== Mus musculus Integrin alpha-M (Itgam) [P05555] ==

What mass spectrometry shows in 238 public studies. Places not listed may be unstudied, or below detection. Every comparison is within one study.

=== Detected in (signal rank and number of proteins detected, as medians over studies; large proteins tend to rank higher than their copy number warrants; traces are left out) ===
peritoneal exudate cells; no. 33 of 4700 (1 study)
Hoxb8-derived neutrophils; no. 32 of 3900 (1 study)
peritoneal macrophages; no. 48 of 6800 (1 study)
lung neutrophils; no. 52 of 4000 (2 studies, 42 to 61)
bone marrow neutrophils; no. 52 of 3700 (4 studies, 29 to 90)
preosteoclasts; no. 73 of 5600 (1 study)
blood myeloid cells; no. 97 of 6000 (1 study)
monocytic MDSCs; no. 67 of 1900 (1 study)
synovial fluid; no. 72 of 2000 (1 study)
cultured microglia; no. 190 of 7000 (1 study)
myeloid-derived suppressor cells; no. 44 of 340 (1 study)
bone marrow-derived dendritic cells (Mus musculus with Murine coronavirus); no. 130 of 2600 (1 study)
bone marrow-derived macrophages; no. 180 of 4300 (12 studies, middle half 110 to 280)
bone marrow monocytes; no. 180 of 4100 (1 study)
spinal cord macrophages; no. 250 of 8400 (1 study)
bone marrow-derived dendritic cells; no. 200 of 2900 (2 studies, 180 to 220)
forearm bone; no. 310 of 6400 (1 study)
Hoxb8-derived macrophages; no. 260 of 4300 (1 study)
calvaria; no. 260 of 4600 (1 study)
femur; no. 310 of 6200 (1 study)
pelvis; no. 320 of 6100 (1 study)
microglia; no. 310 of 5600 (10 studies, middle half 170 to 570)
peritoneal mast cells; no. 290 of 4700 (1 study)
AML cells; no. 360 of 5600 (1 study)
bone marrow; no. 260 of 2600 (5 studies, 69 to 300)
J774A.1 cells; no. 430 of 5900 (1 study)
bone marrow-derived macrophages (Mus musculus with Mycobacterium avium); no. 260 of 2100 (1 study)
immortalized bone marrow-derived macrophages; no. 410 of 4400 (5 studies, 290 to 1600)
RAW264.7 cells; no. 440 of 3800 (6 studies, 130 to 850)
dendritic cells; no. 180 of 560 (1 study)
bronchoalveolar lavage fluid; no. 280 of 1300 (2 studies, 210 to 340)
RAW264.7 cells (Mus musculus with Streptococcus suis); no. 440 of 2800 (1 study)
mammary xenograft tumor (Homo sapiens with Mus musculus); no. 780 of 8100 (1 study)
osteoclasts; no. 510 of 3400 (1 study)
gonadal white adipocytes; no. 770 of 7600 (1 study)
IMG microglial cells; no. 810 of 7700 (2 studies, 750 to 870)
kidney abscess (Mus musculus with Staphylococcus aureus); no. 460 of 2100 (1 study)
N9 microglia; no. 800 of 6300 (1 study)
back skin dermis; no. 440 of 1900 (1 study)
immortalized macrophages; no. 610 of 3400 (2 studies, 500 to 720)
cecal submucosal edema; no. 490 of 2100 (1 study)
hepatocellular carcinoma tumor; no. 360 of 1100 (1 study)
saliva; no. 600 of 2700 (1 study)
blood basophils; no. 730 of 3700 (1 study)
forebrain; no. 1300 of 7600 (1 study)
ear dermis; no. 710 of 2000 (1 study)
BV-2 cells; no. 1300 of 6000 (5 studies, 490 to 2700)
BMA3.1A7 cells; no. 1300 of 5500 (1 study)
abscess interface (Mus musculus with Staphylococcus aureus); no. 860 of 2200 (1 study)
muscle; no. 1200 of 3500 (1 study)
spleen; no. 1500 of 6300 (12 studies, middle half 1200 to 2400)
tendon; no. 1200 of 3600 (1 study)
cerebrospinal fluid; no. 940 of 1900 (1 study)
subcutaneous white adipose tissue; no. 1800 of 6100 (3 studies, 1500 to 1900)
cortex; no. 1900 of 6700 (1 study)
blood progenitor cells; no. 2100 of 8300 (1 study)
natural killer cells; no. 1600 of 4600 (1 study)
cortical GFP-negative cells; no. 1500 of 3900 (2 studies, 1400 to 1600)
cecal contents (microbial community with Mus musculus); no. 1100 of 1800 (1 study)
alveolar macrophages; no. 1600 of 4000 (1 study)
skin; no. 1300 of 2600 (2 studies, 1200 to 1400)
jejunum; no. 2400 of 7600 (2 studies, 1700 to 3000)
colon (Mus musculus with Citrobacter rodentium); no. 1900 of 4700 (1 study)
leukemia stem cells; no. 2100 of 6100 (2 studies, 700 to 3600)
lung; no. 2200 of 5700 (17 studies, middle half 1700 to 2600)
epididymal white adipose tissue; no. 2300 of 6100 (2 studies, 2000 to 2600)
lung tumor; no. 2200 of 5500 (1 study)
inhibitory forebrain neurons; no. 1900 of 3800 (1 study)
circle of Willis; no. 1900 of 4000 (1 study)
visceral adipose tissue; no. 2400 of 6300 (2 studies, 2200 to 2600)
colon; no. 1800 of 3400 (5 studies, 950 to 5000)
MutuDC cells; no. 2500 of 6400 (1 study)
sperm; no. 2100 of 4600 (2 studies, 1900 to 2300)
subcutaneous adipose tissue; no. 2500 of 6200 (2 studies, 2000 to 3100)
adipose tissue; no. 2600 of 6500 (1 study)
diaphragm; no. 2600 of 6100 (1 study)
CD4+ T cells; no. 2600 of 6000 (4 studies, 900 to 4700)
fibroblasts; no. 3000 of 7900 (1 study)
gonadal adipose tissue; no. 2700 of 6400 (1 study)
sciatic nerve; no. 2800 of 6700 (2 studies, 2200 to 3400)
colon epithelial cells; no. 2700 of 6200 (2 studies, 2600 to 2800)
ileum; no. 2700 of 6100 (1 study)
dentate gyrus; no. 2600 of 4700 (1 study)
cortical astrocytes; no. 3000 of 6500 (1 study)
fetal liver HSPCs; no. 2400 of 3800 (1 study)
striatum; no. 3600 of 8800 (1 study)
brain endothelial cells; no. 2900 of 5500 (3 studies, 1700 to 4200)
thalamus; no. 3800 of 8800 (1 study)
skeletal muscle; no. 3200 of 6100 (2 studies, 2500 to 4000)
brain; no. 3600 of 6900 (13 studies, middle half 3000 to 4500)
small intestine; no. 3600 of 6900 (1 study)
nucleus accumbens; no. 3300 of 5400 (1 study)
cerebral cortex; no. 3700 of 6600 (5 studies, 1700 to 5000)
kidney; no. 4100 of 7900 (3 studies, 2200 to 5300)
hippocampus; no. 3500 of 5700 (10 studies, middle half 3100 to 4000)
brown adipose tissue; no. 3900 of 7000 (2 studies, 3800 to 4000)
paw skin; no. 3900 of 6900 (2 studies, 3500 to 4400)
stomach; no. 4100 of 7400 (2 studies, 3400 to 4800)
ovary; no. 3800 of 5900 (1 study)
intestine; no. 4500 of 7600 (3 studies, 1300 to 4600)
liver; no. 4300 of 6900 (10 studies, middle half 3600 to 5100)
proximal colon; no. 4000 of 5900 (1 study)
thymus; no. 4800 of 7900 (2 studies, 4600 to 4900)
distal colon; no. 4200 of 6000 (1 study)
dorsal root ganglion; no. 4800 of 7900 (3 studies, 2700 to 6700)
pancreas; no. 5000 of 7900 (1 study)
large intestine; no. 4900 of 7300 (1 study)
glomeruli; no. 6200 of 9700 (1 study)

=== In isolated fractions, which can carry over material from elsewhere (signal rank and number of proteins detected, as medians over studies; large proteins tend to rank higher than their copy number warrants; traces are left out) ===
bone marrow-derived macrophages, phagosomes; no. 5 of 2100 (1 study)
COPI vesicles; no. 14 of 560 (1 study)
bone marrow-derived dendritic cells, phagosomes; no. 43 of 2300 (1 study)
M1 myeloid leukemia cells, cell surface; no. 31 of 800 (1 study)
bone marrow neutrophils, neutrophil extracellular traps; no. 140 of 4600 (1 study)
bone marrow, membranes; no. 210 of 8500 (1 study)
RAW264.7 cells, exosomes; no. 71 of 790 (1 study)
bone marrow-derived macrophages, extracellular vesicles; no. 79 of 830 (1 study)
bone marrow neutrophils, neutrophil extracellular traps (Mus musculus with SFTS virus); no. 180 of 4200 (1 study)
splenic dendritic cells, plasma membrane; no. 110 of 1400 (1 study)
J774 macrophages, light membranes; no. 180 of 3100 (1 study)
RAW264.7 cells, phagosomes; no. 280 of 2800 (1 study)
bone marrow c-Kit+ cells, culture medium; no. 210 of 1000 (1 study)
macrophages, ribosomes; no. 300 of 1400 (1 study)
lung, extracellular vesicles; no. 540 of 2600 (1 study)
adipocytes, extracellular vesicles; no. 460 of 1800 (1 study)
brain, extracellular vesicles; no. 760 of 3700 (1 study)
bone marrow, cytoplasm; no. 1400 of 7300 (1 study)
brain, membranes; no. 1200 of 4300 (2 studies, 1100 to 1200)
gonadal white adipocytes, culture medium; no. 1700 of 6900 (1 study)
hippocampus, synaptosomes; no. 1900 of 8100 (1 study)
cerebral cortex, synaptosomes; no. 1900 of 8100 (1 study)

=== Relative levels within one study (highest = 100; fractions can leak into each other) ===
lung 100, spleen 33, thymus 2
cultured microglia 100, microglia 32, BV-2 cells 15
brain 100, liver 52, kidney 51
bone marrow 100, spleen 20, subcutaneous white adipose tissue 15, lung 12, down to large intestine 4
paw skin 100, sciatic nerve 89, dorsal root ganglion 50, dorsal spinal cord 26

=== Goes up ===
Myc knockout vs control [splenic follicular B cells from mice, sorted and activated in culture with anti-IgM and IL-4 for 24 h]: 4.7× (n=3)
12 days after Trypanosoma brucei brucei infection vs before infection, in haptoglobin-knockout mice [blood plasma of haptoglobin-knockout mice]: 1.9× (n=3)
Compound 27 Elovl1 inhibitor (5 days) vs vehicle [cytoplasmic fraction of bone marrow cells from INR leukemic mice co-cultured with bone marrow endothelial cells]: 2.7× (n=3)
LPS plus dexamethasone vs LPS alone (24 h) [bone marrow-derived macrophages differentiated in vitro with M-CSF from C57BL/6J mice]: 1.6× (n=4)
LPS vs vehicle [brains of adult mice]: 1.7× (n=5)
4 weeks vs 1 week of age [brain of C57BL/6J mice]: 3.8× (n=9)
LPS (48 h) vs unchallenged, wild type mice [bronchoalveolar lavage fluid of mice]: 3.7×
LPS (48 h) vs unchallenged, mannose receptor knockout mice [bronchoalveolar lavage fluid of mice]: 3.9×
high-fat diet vs normal chow diet [interscapular brown adipose tissue of mice]: 2.1× (n=4)
Dot1l knockout vs wild type [mouse CD8 T cells activated and expanded in culture for 8 days]: 2.7× (n=4)
SGC-0946 vs DMSO [mouse CD8 T cells activated and expanded in culture for 8 days]: quantified only in SGC-0946 (n=4)
DSS colitis vs untreated [FFPE colon tissue of mice]: 4.8× (n=3)
lysolecithin lesion at 7 dpi vs no injection [corpus callosum of mice]: 7.5× (n=4)
lysolecithin lesion at 14 dpi vs no injection [corpus callosum of mice]: 8× (n=5)
treated vs untreated [distal colon of mice]: 6.9× (n=8)
8 weeks high-fat diet vs 8 weeks regular chow [epididymal visceral white adipose tissue of mice]: 2.8× (n=5)
4 weeks high-fat diet then 4 weeks chow vs 8 weeks regular chow [epididymal visceral white adipose tissue of mice]: 6× (n=5)
RDEB vs wild type, 3-4 weeks old [forepaws of mice]: 8.4× (n=3)
medium from Atg7 knockout adipocytes vs medium from wild type adipocytes, both on high-fat diet [medium conditioned for 24 h by gonadal white adipose tissue adipocytes from high-fat-diet-fed mice]: 2.7× (n=4)
Nrf2 knockout vs wild type [hippocampus of mice]: 1.6× (n=6)
Tg-SwDI vs wild type, both placebo treated [hippocampus of female mice]: 1.4× (n=4)
day 4 neutrophils vs day 0 progenitors, control cells [neutrophils differentiated from mouse Hoxb8 cells for 4 days vs mouse Hoxb8 cell-derived progenitors, before differentiation]: 180× (n=3)
wild-type Citrobacter rodentium infection vs uninfected [intestinal epithelial cells isolated from the colon of mice]: 1.4× (n=2)
unilateral ureteral obstruction vs sham operation [kidney of adult mice]: quantified only in UUO (n=5)
liver-specific Uox knockout vs control [kidney of mice with hepatocyte-specific Uox deletion and control mice]: 1.9× (n=6)
high-fat diet, L-NAME and chronic hypoxia vs standard chow diet [left ventricle of adult mice]: 2.1× (n=5)
chronic hypoxia added to high-fat diet and L-NAME vs high-fat diet and L-NAME alone [left ventricle of adult mice]: 2.2× (n=5)
CDAHFD vs regular chow [liver of mice]: 2.9× (n=6)
CCl4 vs olive oil control [liver of male C57BL/6 mice]: 2.2× (n=3)
4 weeks vs 1 week of age [liver of C57BL/6J mice]: 4.6× (n=10)
hepatocyte Tsc1 knockout with RagA GTP vs wild type [livers of adult female mice after 24 h fasting]: 2.1× (n=4)
advanced NASH (fibrotic) vs normal [liver of mice]: 8.9× (n=8)
high-fat diet with ethanol in drinking water vs untreated [peptidisc membrane protein library from liver of mice]: quantified only in Liver HFD+ethanol (n=3)
hepatocyte-specific Atg7 knockout vs control [cytoplasmic fraction of livers from 3-month-old C57BL/6 mice]: 5.4×
high-fat diet vs normal chow diet [liver of mice]: 2.1× (n=8)
Nedd4-2 conditional knockout vs control, both on vehicle food [lungs of adult mice with doxycycline-inducible Nedd4-2 deletion in lung epithelial cells and littermate controls]: 2.9× (n=8)
LPS vs saline control [lung of adult male C57BL/6 mice]: 8.4× (n=3)
LPS plus insulin vs saline control [lung of adult male C57BL/6 mice]: 7.2× (n=3)
bleomycin vs saline, in Vcan heterozygous mice [lung tissue of mice]: 15× (n=3)
monocytic MDSC vs TAM [purified monocytic myeloid-derived suppressor cells differentiated ex vivo from bone marrow of C57BL/6 mice vs ex vivo differentiated bone marrow-derived myeloid cells of C57BL/6 mice cultured in B16F0-MCSF conditioned medium]: 2× (n=3)
CpG vs mock [MutuDC dendritic cell line from mouse]: 2.2× (n=3)
cerulein-induced acute pancreatitis vs sham [pancreas of mice]: 3.5× (n=6)
treated vs untreated [proximal colon of mice]: 6.8× (n=8)
DMXAA (4 h) vs DMSO [serum-free conditioned medium of mouse RAW264.7 macrophage cells]: 2.3× (n=3)
LPS vs untreated, in ROSA control knockout cells [RAW264.7-Dox-Cas9 mouse macrophage cells with Cas9 induced by doxycycline]: 1.7× (n=3)
Mycobacterium abscessus infection vs uninfected [microvesicles isolated from culture medium of mouse RAW 264.7 macrophages]: 1.8× (n=3)
Pkp2 conditional knockout vs control [right ventricle of mice]: 1.6× (n=5)
high-fat diet, L-NAME and chronic hypoxia vs standard chow diet [right ventricle of adult mice]: 2.8× (n=4)
spared nerve injury vs sham surgery, 14 days after [sciatic nerve of 4-week-old male mice]: 1.6× (n=6)
imiquimod with vehicle gel vs vehicle gel only [back skin of adult mice]: 6.5× (n=6)
smooth muscle-specific LRP1 knockout vs wild type [superior mesenteric artery of 14-week-old mice]: 1.7× (n=4)
NHWD870 (4 mg/kg, 3 weeks) vs untreated [testis of six-week-old male C57 mice]: 1.4× (n=3)
high-fat diet vs control diet [visceral white adipose tissue of adult male C57BL/6 mice]: 2.1× (n=6)

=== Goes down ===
GATA-2 -77 enhancer mutant vs wild type [FACS-sorted blood progenitor cells from mice]: 2.2× (n=3)
PGN4.9 nanoadjuvant vs no nanoadjuvant, in IL-4-polarised macrophages [bone marrow-derived macrophages from C57BL/6 mice differentiated in culture with M-CSF]: 1.7× (n=3)
chronic inflammation vs control, in CD11b-low precursors [Ly6C-high CD11b-low monocytes (homeostatic osteoclast precursors) sorted from bone marrow of mice]: 1.9× (n=4)
Ant2 knockout vs wild type [CD8 T cells from spleen of mice]: quantified only in Wild type (n=5)
LPS (6 h) vs untreated [immortalized mouse macrophages (wild type)]: 1.8× (n=3)
LPS (6 h) vs untreated, in MARCKS knockout cells [immortalized mouse macrophages with CRISPR MARCKS knockout]: 1.8× (n=3)
high-fat diet-induced obesity vs chow-fed control [inguinal white adipose tissue of adult male C57BL/6J mice]: 2× (n=5)
Coxiella burnetii infection vs uninfected [extracellular vesicles from J774 mouse macrophage cultures]: 2.3×
NPLC0393 vs no NPLC0393, both with CCl4 [liver of male C57BL/6 mice]: 1.7× (n=3)
pirfenidone vs vehicle in Nedd4-2 conditional knockout mice [lungs of adult mice with doxycycline-inducible Nedd4-2 deletion in lung epithelial cells and littermate controls]: 2.1× (n=8)
Neisseria OMVs (50 µg/mL, 24 h) vs PBS [mouse macrophages in culture]: 1.6× (n=3)
APP NL-G-F knock-in vs wild type, 12 months old [CD11b-positive microglia isolated from cerebrum of mice]: 1.6× (n=3)
cligosiban vs vehicle gel, both with imiquimod [back skin of adult mice]: 1.5× (n=6)

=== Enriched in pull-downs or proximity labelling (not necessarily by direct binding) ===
HRP-coated E. coli phagosome labeling vs unlabeled E. coli control [phagosome lumen proximity-labeling pull-downs from immortalized mouse bone marrow-derived macrophages]: 2.3× (n=3)

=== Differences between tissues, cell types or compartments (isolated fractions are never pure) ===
CD11b-high vs CD11b-low precursors, both from control mice [Mus musculus bone marrow monocytes]: 3.3× higher (n=4)
isolated brain endothelial cells vs full brain tissue [Mus musculus]: 5.4× higher (n=4)
GFP-positive interneurons vs GFP-negative cells, both from sham mice [Mus musculus]: 1.8× lower (n=6)
kidney vs brain [Mus musculus]: 2× lower (n=2)
abscess vs cortex, 4 days post infection [Mus musculus]: quantified only in Abscess 4 dpi (n=3)
liver vs brain [Mus musculus]: 1.9× lower (n=2)
lung vs kidney [Mus musculus]: quantified only in lung (n=3)
lung vs liver, ZT7 [Mus musculus nuclear extract]: quantified only in Lung ZT7 (n=3)
sorted mast cells vs total peritoneal exudate cells [Mus musculus]: 3.3× lower (n=6)
pDC vs cDC2 [Mus musculus]: 3.4× lower (n=4)
tendon vs central muscle [soleus muscle of mice, dissected into parts]: 8.7× higher (n=4)
tendon vs muscle-tendon junction [soleus muscle of mice, dissected into parts]: 3.7× higher (n=4)
thymus vs spleen [Mus musculus]: 24× lower (n=3)

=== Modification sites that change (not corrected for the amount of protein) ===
S634 phosphorylation (P05555): 4OHT induction of cRAF-ErT2 (2 h) vs non-induced, both with DMSO [Erk1-knockout, Erk2-null mouse embryonic stem cells expressing analogue-sensitive Erk2 Q103A and inducible cRAF-ErT2]: 3.3× higher (n=3)
S634 phosphorylation (P05555): 1-NM-PP1 vs DMSO pretreatment, both with 4OHT induction [Erk1-knockout, Erk2-null mouse embryonic stem cells expressing analogue-sensitive Erk2 Q103A and inducible cRAF-ErT2]: 2.9× lower (n=3)